Zymomonas mobilis ZMO0253 (Type I secretion outer membrane protein, TolC family)

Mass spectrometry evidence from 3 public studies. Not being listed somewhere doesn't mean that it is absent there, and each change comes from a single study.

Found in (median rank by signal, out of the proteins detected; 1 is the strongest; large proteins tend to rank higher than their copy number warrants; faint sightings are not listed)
  cultured cells  #730 of 1600 (2 studies, 680 to 780)

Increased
  cell pellets of Zymomonas mobilis ZM4 expressing Caulobacter crescentus glycosyl hydrolase GH3 | sucrose-adapted growth vs glucose growth | quantified only in sucrose (n=3)

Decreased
  Zymomonas mobilis ZM4 cultures grown anaerobically | 100% hydrolysate vs minimal medium | 370x (n=3)